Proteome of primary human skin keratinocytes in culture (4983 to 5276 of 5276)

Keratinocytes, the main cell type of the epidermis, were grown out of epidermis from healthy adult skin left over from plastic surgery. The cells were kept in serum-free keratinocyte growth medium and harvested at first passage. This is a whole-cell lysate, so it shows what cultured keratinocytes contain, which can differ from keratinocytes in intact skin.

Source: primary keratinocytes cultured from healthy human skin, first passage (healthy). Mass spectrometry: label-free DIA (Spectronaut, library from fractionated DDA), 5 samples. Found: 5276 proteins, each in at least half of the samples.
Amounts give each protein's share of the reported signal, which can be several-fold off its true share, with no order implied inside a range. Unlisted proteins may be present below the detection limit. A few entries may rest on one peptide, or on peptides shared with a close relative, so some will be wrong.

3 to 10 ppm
• 1-acyl-sn-glycerol-3-phosphate acyltransferase delta (AGPAT4)
• RAC-beta serine/threonine-protein kinase (AKT2)
• AP-4 complex subunit beta-1 (AP4B1)
• Rho GTPase-activating protein 25 (ARHGAP25)
• Rho GTPase-activating protein 32 (ARHGAP32)
• Protein ARK2N (ARK2N)
• Armadillo repeat-containing protein 6 (ARMC6)
• ATPase family AAA domain-containing protein 2 (ATAD2)
• Probable phospholipid-transporting ATPase IIA (ATP9A)
• Aurora kinase B (AURKB)
• Tyrosine-protein kinase receptor UFO (AXL)
• Beta-1,3-galactosyltransferase 6 (B3GALT6)
• Zinc finger protein basonuclin-1 (BNC1)
• Bromodomain-containing protein 1 (BRD1)
• Uncharacterized protein C14orf119 (C14orf119)
• UPF0688 protein C1orf174 (C1orf174)
• C2 domain-containing protein 5 (C2CD5)
• UPF0489 protein C5orf22 (C5orf22)
• UPF0461 protein C5orf24 (C5orf24)
• Carnosine N-methyltransferase (CARNMT1)
• Coiled-coil domain-containing protein 186 (CCDC186)
• Cyclin-T2 (CCNT2)
• Cyclin-dependent kinase 16 (CDK16)
• Major centromere autoantigen B (CENPB)
• Cip1-interacting zinc finger protein (CIZ1)
• Dual specificity protein kinase CLK1 (CLK1)
• Calsyntenin-1 (CLSTN1)
• Nuclear envelope phosphatase-regulatory subunit 1 (CNEP1R1)
• CCR4-NOT transcription complex subunit 6-like (CNOT6L)
• CREB-binding protein (CREBBP)
• Cystathionine gamma-lyase (CTH)
• CXXC-type zinc finger protein 1 (CXXC1)
• Dystroglycan 1 (DAG1)
• Lariat debranching enzyme (DBR1)
• DCN1-like protein 5 (DCUN1D5)
• DnaJ homolog subfamily C member 17 (DNAJC17)
• Desmoglein-1 (DSG1)
• Receptor tyrosine-protein kinase erbB-2 (ERBB2)
• Protein C-ets-1 (ETS1)
• Tumor necrosis factor receptor superfamily member 6 (FAS)
• Tyrosine-protein kinase Fer (FER)
• Fos-related antigen 2 (FOSL2)
• Forkhead box protein K1 (FOXK1)
• Forkhead box protein P1 (FOXP1)
• Follistatin (FST)
• FYVE and coiled-coil domain-containing protein 1 (FYCO1)
• Ganglioside-induced differentiation-associated protein 1 (GDAP1)
• Gem-associated protein 4 (GEMIN4)
• DNA replication complex GINS protein PSF1 (GINS1)
• DNA replication complex GINS protein PSF3 (GINS3)
• mRNA export factor GLE1 (GLE1)
• Glomulin (GLMN)
• GPALPP motifs-containing protein 1 (GPALPP1)
• Beta-glucuronidase (GUSB)
• HAUS augmin-like complex subunit 5 (HAUS5)
• HLA class I histocompatibility antigen, alpha chain E (HLA-E)
• Porphobilinogen deaminase (HMBS)
• Hyaluronan mediated motility receptor (HMMR)
• Protein Hook homolog 1 (HOOK1)
• DNA-binding protein inhibitor ID-1 (ID1)
• Insulin-like growth factor-binding protein 2 (IGFBP2)
• Protein IMPACT (IMPACT)
• SOSS complex subunit C (INIP)
• Katanin p60 ATPase-containing subunit A1 (KATNA1)
• Lysine-specific histone demethylase 2 (KDM1B)
• Kallikrein-7 (KLK7)
• Histone-lysine N-methyltransferase 2A (KMT2A)
• Volume-regulated anion channel subunit LRRC8D (LRRC8D)
• Macoilin (MACO1)
• Melanoma-associated antigen D1 (MAGED1)
• Nucleotidyltransferase MB21D2 (MB21D2)
• Mediator of RNA polymerase II transcription subunit 8 (MED8)
• Ubiquitin carboxyl-terminal hydrolase MINDY-1 (MINDY1)
• DNA mismatch repair protein Mlh1 (MLH1)
• ATPase MORC2 (MORC2)
• Mortality factor 4-like protein 2 (MORF4L2)
• MAGUK p55 subfamily member 7 (MPP7)
• Myocardin-related transcription factor B (MRTFB)
• Cytochrome c oxidase subunit 3 (MT-CO3)
• Myotubularin (MTM1)
• Bifunctional heparan sulfate N-deacetylase/N-sulfotransferase 1 (NDST1)
• NEDD8 ultimate buster 1 (NUB1)
• Oxysterol-binding protein-related protein 1 (OSBPL1A)
• Protein PALS1 (PALS1)
• Pre-mRNA cleavage complex 2 protein Pcf11 (PCF11)
• p53 and DNA damage-regulated protein 1 (PDRG1)
• Pleckstrin homology-like domain family A member 1 (PHLDA1)
• GPI ethanolamine phosphate transferase 1 (PIGN)
• Pogo transposable element with ZNF domain (POGZ)
• Peptidylprolyl isomerase domain and WD repeat-containing protein 1 (PPWD1)
• 5'-AMP-activated protein kinase subunit beta-2 (PRKAB2)
• Protein arginine N-methyltransferase 7 (PRMT7)
• Receptor-type tyrosine-protein phosphatase zeta (PTPRZ1)
• Ral GTPase-activating protein subunit beta (RALGAPB)
• Ran-binding protein 6 (RANBP6)
• DNA endonuclease RBBP8 (RBBP8)
• E3 ubiquitin-protein transferase RMND5A (RMND5A)
• Ribonuclease H2 subunit B (RNASEH2B)
• E3 ubiquitin-protein ligase RNF14 (RNF14)
• Protein S100-A7 (S100A7)
• Protein strawberry notch homolog 1 (SBNO1)
• Thyroxine-binding globulin (SERPINA7)
• Probable helicase senataxin (SETX)
• Suppressor of IKBKE 1 (SIKE1)
• Mitochondrial thiamine pyrophosphate carrier (SLC25A19)
• Mitochondrial outer membrane protein SLC25A46 (SLC25A46)
• Equilibrative nucleoside transporter 1 (SLC29A1)
• Solute carrier family 41 member 3 (SLC41A3)
• SWI/SNF-related matrix-associated actin-dependent regulator of chromatin subfamily A containing DEAD/H box 1 (SMARCAD1)
• Small integral membrane protein 7 (SMIM7)
• Suppressor of tumorigenicity 7 protein (ST7)
• Cohesin subunit SA-1 (STAG1)
• Serine/threonine-protein kinase 38-like (STK38L)
• Formylglycine-generating enzyme (SUMF1)
• Small ubiquitin-related modifier 3 (SUMO3)
• Transcription initiation factor TFIID subunit 1 (TAF1)
• Transcription initiation factor TFIID subunit 7 (TAF7)
• Telomere length regulation protein TEL2 homolog (TELO2)
• tRNA (32-2'-O)-methyltransferase regulator THADA (THADA)
• Transmembrane protein 200A (TMEM200A)
• Transmembrane protein 87B (TMEM87B)
• Targeting protein for Xklp2 (TPX2)
• Trafficking protein particle complex subunit 11 (TRAPPC11)
• Tripartite motif-containing protein 14 (TRIM14)
• Transcription intermediary factor 1-alpha (TRIM24)
• Tripartite motif-containing protein 26 (TRIM26)
• tRNA (uracil-5-)-methyltransferase homolog A (TRMT2A)
• Tetratricopeptide repeat protein 39B (TTC39B)
• Tuftelin (TUFT1)
• Twisted gastrulation protein homolog 1 (TWSG1)
• Thioredoxin domain-containing protein 11 (TXNDC11)
• Ubiquitin-conjugating enzyme E2 T (UBE2T)
• Ubiquitin carboxyl-terminal hydrolase 25 (USP25)
• Probable U3 small nucleolar RNA-associated protein 11 (UTP11)
• Vezatin (VEZT)
• Intermembrane lipid transfer protein VPS13D (VPS13D)
• Actin-binding protein WASF1 (WASF1)
• WD repeat-containing protein 41 (WDR41)
• WD repeat-containing protein 76 (WDR76)
• Protein wntless homolog (WLS)
• Zinc finger CCCH domain-containing protein 7A (ZC3H7A)
• Zinc finger CCHC domain-containing protein 9 (ZCCHC9)
• Zinc finger matrin-type protein 2 (ZMAT2)
• Zinc finger protein 217 (ZNF217)
• Zinc finger protein 24 (ZNF24)
• Zinc finger protein 281 (ZNF281)
• Zinc finger protein 330 (ZNF330)
• Zinc finger protein 787 (ZNF787)

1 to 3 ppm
• ATP-binding cassette sub-family B member 10, mitochondrial (ABCB10)
• Broad substrate specificity ATP-binding cassette transporter ABCG2 (ABCG2)
• Actin-related protein 5 (ACTR5)
• RAC-alpha serine/threonine-protein kinase (AKT1)
• Anaphase-promoting complex subunit 11 (ANAPC11)
• Rho GTPase-activating protein 10 (ARHGAP10)
• Rho GTPase-activating protein 27 (ARHGAP27)
• Rho guanine nucleotide exchange factor 10 (ARHGEF10)
• Armadillo-like helical domain-containing protein 3 (ARMH3)
• Splicing regulator ARVCF (ARVCF)
• Ankyrin repeat and SOCS box protein 6 (ASB6)
• Phospholipid-transporting ATPase IF (ATP11B)
• BBSome complex member BBS2 (BBS2)
• UPF0711 protein C18orf21 (C18orf21)
• Uncharacterized protein C1orf21 (C1orf21)
• Mitochondrial tRNA methylthiotransferase CDK5RAP1 (CDK5RAP1)
• Centrosomal protein of 131 kDa (CEP131)
• Rab proteins geranylgeranyltransferase component A 1 (CHM)
• Charged multivesicular body protein 7 (CHMP7)
• Disabled homolog 2-interacting protein (DAB2IP)
• Deoxycytidine kinase (DCK)
• mRNA-decapping enzyme 1A (DCP1A)
• ATP-dependent RNA helicase DDX55 (DDX55)
• Putative pre-mRNA-splicing factor ATP-dependent RNA helicase DHX32 (DHX32)
• DnaJ homolog subfamily C member 21 (DNAJC21)
• tRNA-uridine aminocarboxypropyltransferase 1 (DTWD1)
• Eukaryotic translation initiation factor 4E type 2 (EIF4E2)
• Endoplasmic reticulum aminopeptidase 2 (ERAP2)
• Ecotropic viral integration site 5 protein homolog (EVI5)
• Protein FAM210B, mitochondrial (FAM210B)
• IgG receptor FcRn large subunit p51 (FCGRT)
• FHF complex subunit HOOK-interacting protein 2B (FHIP2B)
• Formin-binding protein 1-like (FNBP1L)
• GA-binding protein subunit beta-1 (GABPB1)
• Glutathione hydrolase 7 (GGT7)
• Glutathione S-transferase C-terminal domain-containing protein (GSTCD)
• Glucoside xylosyltransferase 1 (GXYLT1)
• Iron-sulfur cluster co-chaperone protein HscB (HSCB)
• Huntingtin (HTT)
• Interferon gamma receptor 1 (IFNGR1)
• DNA-binding protein SMUBP-2 (IGHMBP2)
• Inositol hexakisphosphate kinase 1 (IP6K1)
• Late cornified envelope protein 2B (LCE2B/LCE2C)
• LIM and senescent cell antigen-like-containing domain protein 2 (LIMS2)
• Ligand-dependent nuclear receptor-interacting factor 1 (LRIF1)
• Leucine-rich repeat-containing protein 14 (LRRC14)
• MAP7 domain-containing protein 3 (MAP7D3)
• Calcium uniporter regulatory subunit MCUb, mitochondrial (MCUB)
• 7SK snRNA methylphosphate capping enzyme (MEPCE)
• E3 ubiquitin-protein ligase MIB1 (MIB1)
• Mitochondrial dynamics protein MIEF1 (MIEF1)
• Microtubule cross-linking factor 1 (MTCL1)
• Phosphatidylinositol-3,5-bisphosphate 3-phosphatase MTMR14 (MTMR14)
• ATP-dependent (S)-NAD(P)H-hydrate dehydratase (NAXD)
• Condensin-2 complex subunit G2 (NCAPG2)
• Nuclear receptor coactivator 4 (NCOA4)
• NADH dehydrogenase [ubiquinone] 1 subunit C1, mitochondrial (NDUFC1)
• Histone-lysine N-methyltransferase NSD3 (NSD3)
• Nuclear speckle splicing regulatory protein 1 (NSRP1)
• Cytosolic 5'-nucleotidase 3A (NT5C3A)
• Nucleotide triphosphate diphosphatase NUDT15 (NUDT15)
• ADP-ribose glycohydrolase OARD1 (OARD1)
• Oxysterol-binding protein-related protein 11 (OSBPL11)
• Phosphoprotein associated with glycosphingolipid-enriched microdomains 1 (PAG1)
• Pericentrin (PCNT)
• Polyhomeotic-like protein 3 (PHC3)
• PHD finger protein 23 (PHF23)
• E3 ubiquitin-protein ligase Praja-2 (PJA2)
• DNA-directed RNA polymerase, mitochondrial (POLRMT)
• PR domain zinc finger protein 2 (PRDM2)
• Pre-mRNA-splicing factor 18 (PRPF18)
• RB1-inducible coiled-coil protein 1 (RB1CC1)
• Reticulophagy regulator 2 (RETREG2)
• DNA-binding protein RFX5 (RFX5)
• Regulatory factor X-associated protein (RFXAP)
• Serine/threonine-protein kinase RIO3 (RIOK3)
• RNA ligase 1 (RLIG1)
• E3 ubiquitin-protein ligase RNF169 (RNF169)
• Ras-responsive element-binding protein 1 (RREB1)
• Lysine-specific demethylase 9 (RSBN1)
• RUN and FYVE domain-containing protein 2 (RUFY2)
• Sacsin (SACS)
• Epimerase family protein SDR39U1 (SDR39U1)
• SH3 domain-binding protein 5-like (SH3BP5L)
• Shiftless antiviral inhibitor of ribosomal frameshifting protein (SHFL)
• SID1 transmembrane family member 2 (SIDT2)
• CMP-sialic acid transporter (SLC35A1)
• Sodium-coupled neutral amino acid symporter 1 (SLC38A1)
• Solute carrier family 38 member 10 (SLC38A10)
• Zinc transporter ZIP9 (SLC39A9)
• Solute carrier organic anion transporter family member 3A1 (SLCO3A1)
• Transcription factor Sp3 (SP3)
• tRNA (guanosine(18)-2'-O)-methyltransferase TARBP1 (TARBP1)
• Transcription factor 12 (TCF12)
• Telomeric repeat-binding factor 2 (TERF2)
• Transforming growth factor-beta receptor-associated protein 1 (TGFBRAP1)
• THAP domain-containing protein 11 (THAP11)
• 52 kDa repressor of the inhibitor of the protein kinase (THAP12)
• Transmembrane protein 208 (TMEM208)
• Tumor necrosis factor receptor superfamily member 21 (TNFRSF21)
• TRAF-type zinc finger domain-containing protein 1 (TRAFD1)
• Tuberin (TSC2)
• Tetratricopeptide repeat protein 38 (TTC38)
• Gamma-tubulin complex component 5 (TUBGCP5)
• Tumor suppressor candidate gene 1 protein (TUSC1)
• Peroxisomal leader peptide-processing protease (TYSND1)
• UbiA prenyltransferase domain-containing protein 1 (UBIAD1)
• Upstream stimulatory factor 2 (USF2)
• Uronyl 2-sulfotransferase (UST)
• Vacuolar protein sorting-associated protein 41 homolog (VPS41)
• V-type immunoglobulin domain-containing suppressor of T-cell activation (VSIR)
• WD repeat-containing protein 47 (WDR47)
• E3 SUMO-protein ligase ZBED1 (ZBED1)
• Zinc finger and BTB domain-containing protein 11 (ZBTB11)
• Zinc finger CCHC domain-containing protein 3 (ZCCHC3)
• AN1-type zinc finger protein 5 (ZFAND5)
• Zinc finger C3H1 domain-containing protein (ZFC3H1)
• Zinc finger CCCH-type with G patch domain-containing protein (ZGPAT)
• Zinc finger protein with KRAB and SCAN domains 1 (ZKSCAN1)
• Zinc finger protein 609 (ZNF609)
• Zinc finger protein 658B (ZNF658B/ZNF658)
• Zinc finger protein 773 (ZNF773)

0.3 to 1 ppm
• Disintegrin and metalloproteinase domain-containing protein 8 (ADAM8)
• Protein CASC3 (CASC3)
• Coiled-coil domain-containing protein 8 (CCDC8)
• Cilia- and flagella-associated protein 97 (CFAP97)
• Chloride intracellular channel protein 3 (CLIC3)
• Metal transporter CNNM4 (CNNM4)
• Cleavage stimulation factor subunit 2 tau variant (CSTF2T)
• ATP-dependent RNA helicase DDX19B (DDX19B)
• F-box only protein 6 (FBXO6)
• N-acetylgalactosamine-6-sulfatase (GALNS)
• Inhibitor of growth protein 1 (ING1)
• Phosphatidylinositide phosphatase SAC2 (INPP5F)
• Interferon-stimulated gene 20 kDa protein (ISG20)
• Methionine-R-sulfoxide reductase B3 (MSRB3)
• Nuclear envelope integral membrane protein 1 (NEMP1)
• Rap1 GTPase-activating protein 2 (RAP1GAP2)
• Rabenosyn-5 (RBSN)
• Retinol dehydrogenase 10 (RDH10)
• Retrotransposon Gag-like protein 8C (RTL8C)
• Solute carrier organic anion transporter family member 2A1 (SLCO2A1)
• Snurportin-1 (SNUPN)
• Ubiquitin carboxyl-terminal hydrolase 36 (USP36)
• Vascular endothelial zinc finger 1 (VEZF1)

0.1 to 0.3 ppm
• tRNA methyltransferase 10 homolog A (TRMT10A)